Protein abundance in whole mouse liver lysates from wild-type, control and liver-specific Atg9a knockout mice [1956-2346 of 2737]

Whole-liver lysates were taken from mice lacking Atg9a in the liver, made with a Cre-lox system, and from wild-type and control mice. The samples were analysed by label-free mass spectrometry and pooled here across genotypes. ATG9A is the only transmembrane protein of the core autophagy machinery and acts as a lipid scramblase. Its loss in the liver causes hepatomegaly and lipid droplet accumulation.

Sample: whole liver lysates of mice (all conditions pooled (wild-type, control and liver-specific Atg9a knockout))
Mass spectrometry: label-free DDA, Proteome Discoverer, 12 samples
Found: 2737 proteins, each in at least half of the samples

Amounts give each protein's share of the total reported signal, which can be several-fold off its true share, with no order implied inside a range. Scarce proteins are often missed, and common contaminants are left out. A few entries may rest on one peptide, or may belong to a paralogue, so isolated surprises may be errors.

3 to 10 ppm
Abcb10, ATP-binding cassette sub-family B member 10, mitochondrial
Abcb6, ATP-binding cassette sub-family B member 6
Abcf3, ATP-binding cassette sub-family F member 3
Abhd12, Lysophosphatidylserine lipase ABHD12
Abhd3, Phospholipase ABHD3
Acin1, Apoptotic chromatin condensation inducer in the nucleus
Acmsd, 2-amino-3-carboxymuconate-6-semialdehyde decarboxylase
Acot8, Acyl-coenzyme A thioesterase 8
Acp5, Tartrate-resistant acid phosphatase type 5
Acsl4, Long-chain-fatty-acid--CoA ligase 4
Add3, Gamma-adducin
Agt, Angiotensinogen
Akap1, A-kinase anchor protein 1, mitochondrial
Akt2, RAC-beta serine/threonine-protein kinase
Alg5, Dolichyl-phosphate beta-glucosyltransferase
Amdhd2, N-acetylglucosamine-6-phosphate deacetylase
Amfr, E3 ubiquitin-protein ligase AMFR
Arhgdib, Rho GDP-dissociation inhibitor 2
Armc1, Armadillo repeat-containing protein 1
Arpc1a, Actin-related protein 2/3 complex subunit 1A
Arpc5l, Actin-related protein 2/3 complex subunit 5-like protein
Arsb, Arylsulfatase B
Aspscr1, Tether containing UBX domain for GLUT4
Ate1, Arginyl-tRNA--protein transferase 1
Atp1b3, Sodium/potassium-transporting ATPase subunit beta-3
Atp6v0c, V-type proton ATPase 16 kDa proteolipid subunit c
Atp6v1c1, V-type proton ATPase subunit C 1
Atxn2, Ataxin-2
Azgp1, Zinc-alpha-2-glycoprotein
Bax, Apoptosis regulator BAX
Bccip, BRCA2 and CDKN1A-interacting protein
Bcs1l, Mitochondrial chaperone BCS1
Btf3l4, Transcription factor BTF3 homolog 4
C2cd2, C2 domain-containing protein 2
C4bpa, C4b-binding protein
C8g, Complement component C8 gamma chain
Casp7, Caspase-7
Ccar2, Cell cycle and apoptosis regulator protein 2
Ccdc47, PAT complex subunit CCDC47
Ccdc51, Mitochondrial potassium channel
Cd38, ADP-ribosyl cyclase/cyclic ADP-ribose hydrolase 1
Cd68, Macrosialin
Ceacam1, Cell adhesion molecule CEACAM1
Chpt1, Cholinephosphotransferase 1
Ciao1, Probable cytosolic iron-sulfur protein assembly protein CIAO1
Clcc1, Chloride channel CLIC-like protein 1
Clip1, CAP-Gly domain-containing linker protein 1
Cltb, Clathrin light chain B
Cnot1, CCR4-NOT transcription complex subunit 1
Coa7, Cytochrome c oxidase assembly factor 7
Col14a1, Collagen alpha-1(XIV) chain
Cox15, Heme A synthase COX15
Cr1l, Complement component receptor 1-like protein
Crkl, Crk-like protein
Csnk1a1, Casein kinase I isoform alpha
Csrp3, Cysteine and glycine-rich protein 3
Ctbp1, C-terminal-binding protein 1
Ctsf, Cathepsin F
Ctsl, Procathepsin L
Cul5, Cullin-5
Cyp3a25, Cytochrome P450 3A25
Cyp7a1, Cytochrome P450 7A1
Cyrib, CYFIP-related Rac1 interactor B
Dazap1, DAZ-associated protein 1
Ddrgk1, DDRGK domain-containing protein 1
Ddx21, Nucleolar RNA helicase 2
Ddx39a, ATP-dependent RNA helicase DDX39A
Derl2, Derlin-2
Dgat1, Diacylglycerol O-acyltransferase 1
Dhx9, ATP-dependent RNA helicase A
Dis3l2, DIS3-like exonuclease 2
Dnajb4, DnaJ homolog subfamily B member 4
Dpm1, Dolichol-phosphate mannosyltransferase subunit 1
Dpp9, Dipeptidyl peptidase 9
Dsp, Desmoplakin
Ece1, Endothelin-converting enzyme 1
Efhd2, EF-hand domain-containing protein D2
Efl1, Elongation factor-like GTPase 1
Ei24, Etoposide-induced protein 2.4
Eif1, Eukaryotic translation initiation factor 1
Eif2b2, Translation initiation factor eIF2B subunit beta
Eif4a3, Eukaryotic initiation factor 4A-III
Eif4e, Eukaryotic translation initiation factor 4E
Elovl2, Very long chain fatty acid elongase 2
Emc2, ER membrane protein complex subunit 2
Epb41l5, Band 4.1-like protein 5
Epb42, Protein 4.2
Erh, Enhancer of rudimentary homolog
Ermp1, Endoplasmic reticulum metallopeptidase 1
Ero1a, ERO1-like protein alpha
Esrp2, Epithelial splicing regulatory protein 2
Eva1a, Protein eva-1 homolog A
Ezr, Ezrin
Fam114a2, Protein FAM114A2
Fam91a1, Protein FAM91A1
Fam98a, Protein FAM98A
Fam98b, Protein FAM98B
Fbl, rRNA 2'-O-methyltransferase fibrillarin
Fbxo3, F-box only protein 3
Fbxo6, F-box only protein 6
Fcgr2, Low affinity immunoglobulin gamma Fc region receptor II
Fcsk, L-fucose kinase
Fermt3, Fermitin family homolog 3
Fmo2, Dimethylaniline monooxygenase [N-oxide-forming] 2
Fnta, Protein farnesyltransferase/geranylgeranyltransferase type-1 subunit alpha
Fscn1, Fascin
Fubp1, Far upstream element-binding protein 1
Fyco1, FYVE and coiled-coil domain-containing protein 1
Gabarapl1, Gamma-aminobutyric acid receptor-associated protein-like 1
Galns, N-acetylgalactosamine-6-sulfatase
Gcsh, Glycine cleavage system H protein, mitochondrial
Ggct, Gamma-glutamylcyclotransferase
Gigyf2, GRB10-interacting GYF protein 2
Gpld1, Phosphatidylinositol-glycan-specific phospholipase D
Gsta2, Glutathione S-transferase A2
Hacd2, Very-long-chain (3R)-3-hydroxyacyl-CoA dehydratase 2
Hbb-b2, Hemoglobin subunit beta-2
Hcfc1, Host cell factor 1
Hdac1, Histone deacetylase 1
Helz2, 3'-5' exoribonuclease HELZ2
Hexb, Beta-hexosaminidase subunit beta
Hgs, Hepatocyte growth factor-regulated tyrosine kinase substrate
Hgsnat, Heparan-alpha-glucosaminide N-acetyltransferase
Hikeshi, Protein Hikeshi
Hint3, Adenosine 5'-monophosphoramidase HINT3
Hip1r, Huntingtin-interacting protein 1-related protein
Hk1, Hexokinase-1
Hk3, Hexokinase-3
Hmgb2, High mobility group protein B2
Hnrnpl, Heterogeneous nuclear ribonucleoprotein L
Hnrnpll, Heterogeneous nuclear ribonucleoprotein L-like
Hnrnpul1, Heterogeneous nuclear ribonucleoprotein U-like protein 1
Iba57, Iron-sulfur cluster assembly factor IBA57, mitochondrial
Idnk, Probable gluconokinase
Ifit3, Interferon-induced protein with tetratricopeptide repeats 3
Igfals, Insulin-like growth factor-binding protein complex acid labile subunit
Ilf2, Interleukin enhancer-binding factor 2
Ipo4, Importin-4
Irf3, Interferon regulatory factor 3
Itga1, Integrin alpha-1
Itih3, Inter-alpha-trypsin inhibitor heavy chain H3
Ivns1abp, Influenza virus NS1A-binding protein homolog
Kct2, Keratinocyte-associated transmembrane protein 2
Kctd12, BTB/POZ domain-containing protein KCTD12
Kdelr1, ER lumen protein-retaining receptor 1
Kdelr2, ER lumen protein-retaining receptor 2
Khdrbs1, KH domain-containing, RNA-binding, signal transduction-associated protein 1
Kif5c, Kinesin heavy chain isoform 5C
Klkb1, Plasma kallikrein
Lancl2, LanC-like protein 2
Larp4, La-related protein 4
Lars2, Probable leucine--tRNA ligase, mitochondrial
Lgals1, Galectin-1
Lims1, LIM and senescent cell antigen-like-containing domain protein 1
Lpgat1, Acyl-CoA:lysophosphatidylglycerol acyltransferase 1
Manba, Beta-mannosidase
Matr3, Matrin-3
Mboat7, Membrane-bound acylglycerophosphatidylinositol O-acyltransferase MBOAT7
Mcat, Malonyl-CoA-acyl carrier protein transacylase, mitochondrial
Mcts2, Malignant T-cell-amplified sequence 2
Mdp1, Magnesium-dependent phosphatase 1
Mfn1, Mitofusin-1
Mgat1, Alpha-1,3-mannosyl-glycoprotein 2-beta-N-acetylglucosaminyltransferase
Mocs3, Adenylyltransferase and sulfurtransferase MOCS3
Mrpl18, Large ribosomal subunit protein uL18m
Mrpl19, Large ribosomal subunit protein bL19m
Mrpl22, Large ribosomal subunit protein uL22m
Mrpl38, Large ribosomal subunit protein mL38
Mrpl44, Large ribosomal subunit protein mL44
Mrpl46, Large ribosomal subunit protein mL46
Mtdh, Protein LYRIC
Mthfs, 5-formyltetrahydrofolate cyclo-ligase
Mtmr12, Myotubularin-related protein 12
Mylk, Myosin light chain kinase, smooth muscle
Myo1c, Unconventional myosin-Ic
Myo6, Unconventional myosin-VI
Nagk, N-acetyl-D-glucosamine kinase
Nars2, Asparaginyl-tRNA synthetase
Nckap1, Nck-associated protein 1
Ncstn, Nicastrin
Ndrg1, Protein NDRG1
Ndufa1, NADH dehydrogenase [ubiquinone] 1 alpha subcomplex subunit 1
Ndufaf3, NADH dehydrogenase [ubiquinone] 1 alpha subcomplex assembly factor 3
Ndufv3, NADH dehydrogenase [ubiquinone] flavoprotein 3, mitochondrial
Nek7, Serine/threonine-protein kinase Nek7
Nnmt, Nicotinamide N-methyltransferase
Nsun2, RNA cytosine C(5)-methyltransferase NSUN2
Nt5c2, Cytosolic purine 5'-nucleotidase
Nudt14, Uridine diphosphate glucose pyrophosphatase NUDT14
Numa1, Nuclear mitotic apparatus protein 1
Ociad2, OCIA domain-containing protein 2
Paip1, Polyadenylate-binding protein-interacting protein 1
Pdcd4, Programmed cell death protein 4
Pdia2, Protein disulfide-isomerase A2
Pdk2, [Pyruvate dehydrogenase (acetyl-transferring)] kinase isozyme 2, mitochondrial
Pex11a, Peroxisomal membrane protein 11A
Pex16, Peroxisomal membrane protein PEX16
Pex6, Peroxisomal ATPase PEX6
Pgghg, Protein-glucosylgalactosylhydroxylysine glucosidase
Phka2, Phosphorylase b kinase regulatory subunit alpha, liver isoform
Pik3ap1, Phosphoinositide 3-kinase adapter protein 1
Pik3r1, Phosphatidylinositol 3-kinase regulatory subunit alpha
Pld3, 5'-3' exonuclease PLD3
Plxnb2, Plexin-B2
Poldip2, Polymerase delta-interacting protein 2
Ppox, Protoporphyrinogen oxidase
Ppp1cb, Serine/threonine-protein phosphatase PP1-beta catalytic subunit
Ppp2r1b, Serine/threonine-protein phosphatase 2A 65 kDa regulatory subunit A beta isoform
Ppp2r5c, Serine/threonine-protein phosphatase 2A 56 kDa regulatory subunit gamma isoform
Ppp3ca, Protein phosphatase 3 catalytic subunit alpha
Ppp6c, Serine/threonine-protein phosphatase 6 catalytic subunit
Prelp, Prolargin
Prpf8, Pre-mRNA-processing-splicing factor 8
Prps2, Ribose-phosphate pyrophosphokinase 2
Psmg1, Proteasome assembly chaperone 1
Ptgs1, Prostaglandin G/H synthase 1
Ptpmt1, Phosphatidylglycerophosphatase and protein-tyrosine phosphatase 1
Ptrh2, Peptidyl-tRNA hydrolase 2, mitochondrial
Pvalb, Parvalbumin alpha
Pxn, Paxillin
Q5EBG8, Uncharacterized protein C1orf50 homolog
Q8WUR0, Protein C19orf12 homolog
Q9CYS6, Uncharacterized protein C2orf72 homolog
Rab9a, Ras-related protein Rab-9A
Rabggtb, Geranylgeranyl transferase type-2 subunit beta
Ranbp2, E3 SUMO-protein ligase RanBP2
Ranbp3, Ran-binding protein 3
Rap1a, Ras-related protein Rap-1A
Rapgef4, Rap guanine nucleotide exchange factor 4
Rbp4, Retinol-binding protein 4
Retreg3, Reticulophagy regulator 3
Rexo2, Oligoribonuclease, mitochondrial
Rhot1, Mitochondrial Rho GTPase 1
Rhot2, Mitochondrial Rho GTPase 2
Rmnd1, Required for meiotic nuclear division protein 1 homolog
Rnaset2a, Ribonuclease T2-A
Rpl37a, Large ribosomal subunit protein eL43
Rpl39, Large ribosomal subunit protein eL39
Rwdd1, RWD domain-containing protein 1
S100a13, Protein S100-A13
S100a9, Protein S100-A9
Sae1, SUMO-activating enzyme subunit 1
Sar1a, Small COPII coat GTPase SAR1A
Sdsl, Serine dehydratase-like
Sec62, Translocation protein SEC62
Sel1l, Protein sel-1 homolog 1
Selenop, Selenoprotein P
Septin10, Septin-10
Sf1, Splicing factor 1
Sf3a1, Splicing factor 3A subunit 1
Sf3b1, Splicing factor 3B subunit 1
Siae, Sialate O-acetylesterase
Slc16a2, Monocarboxylate transporter 8
Slc22a1, Solute carrier family 22 member 1
Slc25a16, Solute carrier family 25 member 16
Slc25a17, Peroxisomal membrane protein PMP34
Slc26a1, Sulfate anion transporter 1
Slc29a1, Equilibrative nucleoside transporter 1
Slc2a9, Solute carrier family 2, facilitated glucose transporter member 9
Slc33a1, Acetyl-coenzyme A transporter 1
Slc38a4, Sodium-coupled neutral amino acid transporter 4
Slc39a14, Metal cation symporter ZIP14
Slc3a2, Amino acid transporter heavy chain SLC3A2
Slc4a4, Electrogenic sodium bicarbonate cotransporter 1
Slc6a12, Sodium- and chloride-dependent betaine transporter
Slc6a13, Sodium- and chloride-dependent GABA transporter 2
Slco1a4, Solute carrier organic anion transporter family member 1A4
Slk, STE20-like serine/threonine-protein kinase
Smpdl3a, Cyclic GMP-AMP phosphodiesterase SMPDL3A
Snap47, Synaptosomal-associated protein 47
Snrpd1, Small nuclear ribonucleoprotein Sm D1
Snrpd3, Small nuclear ribonucleoprotein Sm D3
Sntb2, Beta-2-syntrophin
Snx1, Sorting nexin-1
Snx7, Sorting nexin-7
Snx9, Sorting nexin-9
Sqle, Squalene monooxygenase
Srxn1, Sulfiredoxin-1
Ssrp1, FACT complex subunit SSRP1
Stab2, Stabilin-2
Stam, Signal transducing adapter molecule 1
Stat2, Signal transducer and activator of transcription 2
Stx7, Syntaxin-7
Supt16h, FACT complex subunit SPT16
Supv3l1, ATP-dependent RNA helicase SUPV3L1, mitochondrial
Sypl1, Synaptophysin-like protein 1
Taok3, Serine/threonine-protein kinase TAO3
Tap1, Antigen peptide transporter 1
Tbc1d9b, TBC1 domain family member 9B
Tbca, Tubulin-specific chaperone A
Tbl2, Transducin beta-like protein 2
Tex2, Testis-expressed protein 2
Tfrc, Transferrin receptor protein 1
Them4, Acyl-coenzyme A thioesterase THEM4
Timm9, Mitochondrial import inner membrane translocase subunit Tim9
Tjp1, Tight junction protein 1
Tln2, Talin-2
Tmed5, Transmembrane emp24 domain-containing protein 5
Tmem109, Voltage-gated monoatomic cation channel TMEM109
Tmem19, Transmembrane protein 19
Tmlhe, Trimethyllysine dioxygenase, mitochondrial
Tmx2, Thioredoxin-related transmembrane protein 2
Tomm20, Mitochondrial import receptor subunit TOM20 homolog
Tor1a, Torsin-1A
Tram1, Translocating chain-associated membrane protein 1
Trappc12, Trafficking protein particle complex subunit 12
Trnt1, CCA tRNA nucleotidyltransferase 1, mitochondrial
Tuba1a, Tubulin alpha-1A chain
Tubal3, Tubulin alpha chain-like 3
Txn2, Thioredoxin, mitochondrial
Txndc15, Thioredoxin domain-containing protein 15
Ubap2l, Ubiquitin-associated protein 2-like
Ube2h, Ubiquitin-conjugating enzyme E2 H
Ube2i, SUMO-conjugating enzyme UBC9
Ube2v1, Ubiquitin-conjugating enzyme E2 variant 1
Ubqln2, Ubiquilin-2
Ubxn4, UBX domain-containing protein 4
Ufd1, Ubiquitin recognition factor in ER-associated degradation protein 1
Ufm1, Ubiquitin-fold modifier 1
Ufsp2, Ufm1-specific protease 2
Uros, Uroporphyrinogen-III synthase
Vkorc1l1, Vitamin K epoxide reductase complex subunit 1-like protein 1
Vps45, Vacuolar protein sorting-associated protein 45
Washc5, WASH complex subunit 5
Wdr11, WD repeat-containing protein 11
Xpot, Exportin-T
Xrcc5, X-ray repair cross-complementing protein 5
Xrcc6, X-ray repair cross-complementing protein 6
Zbtb8os, Protein archease
Zc3hav1, Zinc finger CCCH-type antiviral protein 1
Zfyve1, Zinc finger FYVE domain-containing protein 1
Zpr1, Zinc finger protein ZPR1
Zzef1, Zinc finger ZZ-type and EF-hand domain-containing protein 1

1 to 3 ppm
Acyp1, Acylphosphatase-1
Afdn, Afadin
Afm, Afamin
Arih1, E3 ubiquitin-protein ligase ARIH1
Arl6ip1, ADP-ribosylation factor-like protein 6-interacting protein 1
Armt1, Damage-control phosphatase ARMT1
Atp6v0a1, V-type proton ATPase 116 kDa subunit a 1
Cdh2, Cadherin-2
Cdk5, Cyclin-dependent kinase 5
Chchd4, Mitochondrial intermembrane space import and assembly protein 40
Ciapin1, Anamorsin
Cpb2, Carboxypeptidase B2
Cpsf6, Cleavage and polyadenylation specificity factor subunit 6
Cutc, Copper homeostasis protein cutC homolog
Edc4, Enhancer of mRNA-decapping protein 4
Engase, Cytosolic endo-beta-N-acetylglucosaminidase
Etnk2, Ethanolamine kinase 2
Fxr1, RNA-binding protein FXR1
Gak, Cyclin-G-associated kinase
Galk2, N-acetylgalactosamine kinase
Gnb2, Guanine nucleotide-binding protein G(I)/G(S)/G(T) subunit beta-2
Gngt1, Guanine nucleotide-binding protein G(T) subunit gamma-T1
Golga2, Golgin subfamily A member 2
Gtpbp1, GTP-binding protein 1
Higd1a, HIG1 domain family member 1A, mitochondrial
Itsn1, Intersectin-1
Lrrfip1, Leucine-rich repeat flightless-interacting protein 1
Mapk3, Mitogen-activated protein kinase 3
Marchf5, E3 ubiquitin-protein ligase MARCHF5
Miga2, Mitoguardin 2
Mrpl21, Large ribosomal subunit protein bL21m
Msrb1, Methionine-R-sulfoxide reductase B1
Mvd, Diphosphomevalonate decarboxylase
Nisch, Nischarin
Npc1, NPC intracellular cholesterol transporter 1
Nudt16, U8 snoRNA-decapping enzyme
Ostc, Oligosaccharyltransferase complex subunit OSTC
Pak3, Serine/threonine-protein kinase PAK 3
Pitpnc1, Cytoplasmic phosphatidylinositol transfer protein 1
Rcn1, Reticulocalbin-1
Rragc, Ras-related GTP-binding protein C
Serpinf1, Pigment epithelium-derived factor
Sigmar1, Sigma non-opioid intracellular receptor 1
Sirt3, NAD-dependent protein deacetylase sirtuin-3
Slc39a4, Zinc transporter ZIP4
Snx27, Sorting nexin-27
Spart, Spartin
Spryd4, SPRY domain-containing protein 4
Srsf3, Serine/arginine-rich splicing factor 3
Stxbp3, Syntaxin-binding protein 3
Tapt1, Transmembrane anterior posterior transformation protein 1
Thumpd1, THUMP domain-containing protein 1
Tradd, Tumor necrosis factor receptor type 1-associated DEATH domain protein
Trappc3, Trafficking protein particle complex subunit 3
Ttc39b, Tetratricopeptide repeat protein 39B
Vps16, Vacuolar protein sorting-associated protein 16 homolog
Wnk1, Serine/threonine-protein kinase WNK1
Znfx1, NFX1-type zinc finger-containing protein 1